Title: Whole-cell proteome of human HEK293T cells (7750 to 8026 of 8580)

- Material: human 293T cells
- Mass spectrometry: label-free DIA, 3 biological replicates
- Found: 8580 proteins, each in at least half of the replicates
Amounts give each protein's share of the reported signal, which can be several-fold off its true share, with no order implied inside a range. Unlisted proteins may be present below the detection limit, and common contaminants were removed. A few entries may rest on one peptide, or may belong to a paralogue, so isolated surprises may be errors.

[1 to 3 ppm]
Gene,Protein
ABAT,"4-aminobutyrate aminotransferase, mitochondrial"
ACAP1,"Arf-GAP with coiled-coil, ANK repeat and PH domain-containing protein 1"
ACYP2,Acylphosphatase-2
ADAMTS4,A disintegrin and metalloproteinase with thrombospondin motifs 4
ADGRE5,Adhesion G protein-coupled receptor E5
AGPAT2,1-acyl-sn-glycerol-3-phosphate acyltransferase beta
AHR,Aryl hydrocarbon receptor
AKNA,Microtubule organization protein AKNA
AMACR,Alpha-methylacyl-CoA racemase
AMN1,Protein AMN1 homolog
ANPEP,Aminopeptidase N
AP4E1,AP-4 complex subunit epsilon-1
AP4S1,AP-4 complex subunit sigma-1
APBA3,Amyloid-beta A4 precursor protein-binding family A member 3
APOBEC3F,DNA dC->dU-editing enzyme APOBEC-3F
ARFRP1,ADP-ribosylation factor-related protein 1
ARHGAP22,Rho GTPase-activating protein 22
ARID4A,AT-rich interactive domain-containing protein 4A
ATP6V0C,V-type proton ATPase 16 kDa proteolipid subunit c
B3GALNT2,"UDP-GalNAc:beta-1,3-N-acetylgalactosaminyltransferase 2"
B4GALNT1,"Beta-1,4 N-acetylgalactosaminyltransferase 1"
BICD1,Protein bicaudal D homolog 1
BORA,Protein aurora borealis
BRWD3,Bromodomain and WD repeat-containing protein 3
BTBD9,BTB/POZ domain-containing protein 9
C19orf12,Protein C19orf12
C1orf226,Uncharacterized protein C1orf226
C2CD2L,Phospholipid transfer protein C2CD2L
C2CD3,C2 domain-containing protein 3
C4A/C4B,Complement C4-A
C6orf136,Uncharacterized protein C6orf136
CAPN15,Calpain-15
CASP1,Caspase-1
CASP10,Caspase-10
CASTOR1,Cytosolic arginine sensor for mTORC1 subunit 1
CAVIN1,Caveolae-associated protein 1
CBFA2T3,Protein CBFA2T3
CCDC126,Coiled-coil domain-containing protein 126
CCM2,Cerebral cavernous malformations 2 protein
CCNC,Cyclin-C
CCSER2,Serine-rich coiled-coil domain-containing protein 2
CD40,Tumor necrosis factor receptor superfamily member 5
CDCP1,CUB domain-containing protein 1
CDT1,DNA replication factor Cdt1
CELF2,CUGBP Elav-like family member 2
CENPW,Centromere protein W
CEP83,Centrosomal protein of 83 kDa
CHST11,Carbohydrate sulfotransferase 11
CNST,Consortin
COL14A1,Collagen alpha-1(XIV) chain
COL5A1,Collagen alpha-1(V) chain
CPNE2,Copine-2
CRELD1,Protein disulfide isomerase CRELD1
CSPG4,Chondroitin sulfate proteoglycan 4
CYGB,Cytoglobin
CYP1B1,Cytochrome P450 1B1
CYP2S1,Cytochrome P450 2S1
CYP4F11,Cytochrome P450 4F11
DAAM1,Disheveled-associated activator of morphogenesis 1
DCLRE1A,DNA cross-link repair 1A protein
DCLRE1B,5' exonuclease Apollo
DEF6,Differentially expressed in FDCP 6 homolog
DENND1C,DENN domain-containing protein 1C
DEPTOR,DEP domain-containing mTOR-interacting protein
DGAT1,Diacylglycerol O-acyltransferase 1
DHX32,Putative pre-mRNA-splicing factor ATP-dependent RNA helicase DHX32
DOCK6,Dedicator of cytokinesis protein 6
DOP1A,Protein DOP1A
DOP1B,Protein DOP1B
DPP8,Dipeptidyl peptidase 8
DTX2,Probable E3 ubiquitin-protein ligase DTX2
DUSP22,Dual specificity protein phosphatase 22
E4F1,Transcription factor E4F1
EGFR,Epidermal growth factor receptor
EHD2,EH domain-containing protein 2
EMB,Embigin
EPC1,Enhancer of polycomb homolog 1
EPHX2,Bifunctional epoxide hydrolase 2
ETAA1,Ewing's tumor-associated antigen 1
ETV6,Transcription factor ETV6
F3,Tissue factor
FADS3,Fatty acid desaturase 3
FAM200C,Protein FAM200C
FAM83G,Protein FAM83G
FERMT3,Fermitin family homolog 3
FERRY3,Ferry endosomal RAB5 effector complex subunit 3
FOXN3/FOXN2,Forkhead box protein N3
FOXO1,Forkhead box protein O1
FRMD4A,FERM domain-containing protein 4A
FTL,Ferritin light chain
FUOM,Fucose mutarotase
FZD6,Frizzled-6
GABARAPL1,Gamma-aminobutyric acid receptor-associated protein-like 1
GLT8D1,Glycosyltransferase 8 domain-containing protein 1
GNPTG,N-acetylglucosamine-1-phosphotransferase subunit gamma
GPR108,Protein GPR108
GPSM2,G-protein-signaling modulator 2
GPX7,Glutathione peroxidase 7
GUCY1B1,Guanylate cyclase soluble subunit beta-1
H6PD,GDH/6PGL endoplasmic bifunctional protein
HBQ1,Hemoglobin subunit theta-1
HERPUD2,Homocysteine-responsive endoplasmic reticulum-resident ubiquitin-like domain member 2 protein
HOXC9,Homeobox protein Hox-C9
HSF2,Heat shock factor protein 2
ICAM2,Intercellular adhesion molecule 2
ID1,DNA-binding protein inhibitor ID-1
ING4,Inhibitor of growth protein 4
INSR,Insulin receptor
INTS6L,Integrator complex subunit 6-like
ITGA1,Integrin alpha-1
ITPRIPL2,"Inositol 1,4,5-trisphosphate receptor-interacting protein-like 2"
JUNB,Transcription factor JunB
KANK1,KN motif and ankyrin repeat domain-containing protein 1
KATNIP,Katanin-interacting protein
KIF16B,Kinesin-like protein KIF16B
KIF17,Kinesin-like protein KIF17
KIZ,Centrosomal protein kizuna
L1CAM,Neural cell adhesion molecule L1
LACC1,Purine nucleoside phosphorylase LACC1
LCK,Tyrosine-protein kinase Lck
LIG4,DNA ligase 4
LIX1L,LIX1-like protein
LMTK2,Serine/threonine-protein kinase LMTK2
LRRC8D,Volume-regulated anion channel subunit LRRC8D
LSM10,U7 snRNA-associated Sm-like protein LSm10
MAN2A2,Alpha-mannosidase 2x
MAOB,Amine oxidase [flavin-containing] B
MARCHF6,E3 ubiquitin-protein ligase MARCHF6
MCOLN1,Mucolipin-1
MEF2A,Myocyte-specific enhancer factor 2A
METTL6,tRNA N(3)-cytidine methyltransferase METTL6
MGAT4A,"Alpha-1,3-mannosyl-glycoprotein 4-beta-N-acetylglucosaminyltransferase A"
MIB2,E3 ubiquitin-protein ligase MIB2
MICAL1,[F-actin]-monooxygenase MICAL1
MIER2,Mesoderm induction early response protein 2
MON1A,Vacuolar fusion protein MON1 homolog A
MOXD1,DBH-like monooxygenase protein 1
MSL2,E3 ubiquitin-protein ligase MSL2
MTG2,Mitochondrial ribosome-associated GTPase 2
MYO9A,Unconventional myosin-IXa
MYORG,Myogenesis-regulating glycosidase
MZB1,Marginal zone B- and B1-cell-specific protein
NACAD,NAC-alpha domain-containing protein 1
NAPB,Beta-soluble NSF attachment protein
NCALD,Neurocalcin-delta
NDST2,Bifunctional heparan sulfate N-deacetylase/N-sulfotransferase 2
NEIL3,Endonuclease 8-like 3
NFATC4,"Nuclear factor of activated T-cells, cytoplasmic 4"
NFIB,Nuclear factor 1 B-type
NOTCH3,Neurogenic locus notch homolog protein 3
NPHP4,Nephrocystin-4
NPRL3,GATOR1 complex protein NPRL3
NSUN3,"tRNA (cytosine(34)-C(5))-methyltransferase, mitochondrial"
OPHN1,Oligophrenin-1
OSCP1,Protein OSCP1
OSER1,Oxidative stress-responsive serine-rich protein 1
PACRGL,PACRG-like protein
PARL,"Presenilin-associated rhomboid-like protein, mitochondrial"
PCGF2,Polycomb group RING finger protein 2
PCGF5,Polycomb group RING finger protein 5
PDE8A,"High affinity cAMP-specific and IBMX-insensitive 3',5'-cyclic phosphodiesterase 8A"
PDPN,Podoplanin
PEX12,Peroxisome assembly protein 12
PHLDB3,Pleckstrin homology-like domain family B member 3
PHLPP2,PH domain leucine-rich repeat-containing protein phosphatase 2
PIK3CA,"Phosphatidylinositol 4,5-bisphosphate 3-kinase catalytic subunit alpha isoform"
PLA2G4B,Cytosolic phospholipase A2 beta
PLCB1,"1-phosphatidylinositol 4,5-bisphosphate phosphodiesterase beta-1"
PLCB4,"1-phosphatidylinositol 4,5-bisphosphate phosphodiesterase beta-4"
PLXDC2,Plexin domain-containing protein 2
PMS2,Mismatch repair endonuclease PMS2
PORCN,Protein-serine O-palmitoleoyltransferase porcupine
PPM1H,Protein phosphatase 1H
PPP1R37,Protein phosphatase 1 regulatory subunit 37
PPP2R5B,Serine/threonine-protein phosphatase 2A 56 kDa regulatory subunit beta isoform
PRAG1,Inactive tyrosine-protein kinase PRAG1
PRDM15,PR domain zinc finger protein 15
PRDM2,PR domain zinc finger protein 2
PRKAG2,5'-AMP-activated protein kinase subunit gamma-2
PTPN21,Tyrosine-protein phosphatase non-receptor type 21
PTPRC,Receptor-type tyrosine-protein phosphatase C
PTPRJ,Receptor-type tyrosine-protein phosphatase eta
RAB34,Ras-related protein Rab-34
RAB3IP,Rab-3A-interacting protein
RAP1GAP,Rap1 GTPase-activating protein 1
RAP1GAP2,Rap1 GTPase-activating protein 2
RASGRP2,RAS guanyl-releasing protein 2
RASSF5,Ras association domain-containing protein 5
RBCK1,RanBP-type and C3HC4-type zinc finger-containing protein 1
RELL1,RELT-like protein 1
RETREG2,Reticulophagy regulator 2
RGS2,Regulator of G-protein signaling 2
RNF123,E3 ubiquitin-protein ligase RNF123
RNF168,E3 ubiquitin-protein ligase RNF168
RNF216,E3 ubiquitin-protein ligase RNF216
RRAS,Ras-related protein R-Ras
RWDD2B,RWD domain-containing protein 2B
SERINC5,Serine incorporator 5
SERPINB5,Serpin B5
SERPINF1,Pigment epithelium-derived factor
SH2D5,SH2 domain-containing protein 5
SH3BP5,SH3 domain-binding protein 5
SHFL,Shiftless antiviral inhibitor of ribosomal frameshifting protein
SLC25A14,Brain mitochondrial carrier protein 1
SLC44A2,Choline transporter-like protein 2
SLC6A6,Sodium- and chloride-dependent taurine transporter
SMPD1,Sphingomyelin phosphodiesterase
SNRK,SNF-related serine/threonine-protein kinase
SNTB1,Beta-1-syntrophin
SOX13,Transcription factor SOX-13
SOX2,Transcription factor SOX-2
SOX7,Transcription factor SOX-7
SPG11,Spatacsin
SPRY2,Protein sprouty homolog 2
SPRYD3,SPRY domain-containing protein 3
SSBP2,Single-stranded DNA-binding protein 2
SSH1,Protein phosphatase Slingshot homolog 1
SSH3,Protein phosphatase Slingshot homolog 3
STARD10,START domain-containing protein 10
STARD4,StAR-related lipid transfer protein 4
STAT2,Signal transducer and activator of transcription 2
STK35,Serine/threonine-protein kinase 35
STOML1,Stomatin-like protein 1
STON2,Stonin-2
SYNJ2,Synaptojanin-2
SYS1,Protein SYS1 homolog
TACSTD2,Tumor-associated calcium signal transducer 2
TAF11,Transcription initiation factor TFIID subunit 11
TAFAZZIN,Tafazzin
TBKBP1,TANK-binding kinase 1-binding protein 1
TET2,Methylcytosine dioxygenase TET2
TIAM1,Rho guanine nucleotide exchange factor TIAM1
TLCD4,TLC domain-containing protein 4
TMEM131L,Transmembrane protein 131-like
TMEM138,Transmembrane protein 138
TMEM87B,Transmembrane protein 87B
TMOD1,Tropomodulin-1
TMPPE,Transmembrane protein with metallophosphoesterase domain
TNRC18,Trinucleotide repeat-containing gene 18 protein
TPGS2,Tubulin polyglutamylase complex subunit 2
TRAF4,TNF receptor-associated factor 4
TRERF1,Transcriptional-regulating factor 1
TRIM14,Tripartite motif-containing protein 14
TRIM37,E3 ubiquitin-protein ligase TRIM37
TTC21B,Tetratricopeptide repeat protein 21B
TTC39B,Tetratricopeptide repeat protein 39B
TTC8,Tetratricopeptide repeat protein 8
UGGT2,UDP-glucose:glycoprotein glucosyltransferase 2
ULK1,Serine/threonine-protein kinase ULK1
UNC5C,Netrin receptor UNC5C
UNCX,Homeobox protein unc-4 homolog
USP12,Ubiquitin carboxyl-terminal hydrolase 12
USP20,Ubiquitin carboxyl-terminal hydrolase 20
UST,Uronyl 2-sulfotransferase
VPS13B,Intermembrane lipid transfer protein VPS13B
VPS54,Vacuolar protein sorting-associated protein 54
WAS,Actin nucleation-promoting factor WAS
WDFY3,WD repeat and FYVE domain-containing protein 3
WDR20,WD repeat-containing protein 20
WDR45,WD repeat domain phosphoinositide-interacting protein 4
WHR1,Winged helix repair factor 1
WWTR1,WW domain-containing transcription regulator protein 1
ZBTB48,Zinc finger and BTB domain-containing protein 48
ZC3H3,Zinc finger CCCH domain-containing protein 3
ZEB2,Zinc finger E-box-binding homeobox 2
ZFPM1,Zinc finger protein ZFPM1
ZFTRAF1,Zinc finger TRAF-type-containing protein 1
ZNF280D,Zinc finger protein 280D
ZNF292,Zinc finger protein 292
ZNF423,Zinc finger protein 423
ZNF462,Zinc finger protein 462
ZNF562,Zinc finger protein 562
ZNF618,Zinc finger protein 618
ZNF639,Zinc finger protein 639
ZNF8,Zinc finger protein 8
ZNRF1,E3 ubiquitin-protein ligase ZNRF1
ZSCAN26,Zinc finger and SCAN domain-containing protein 26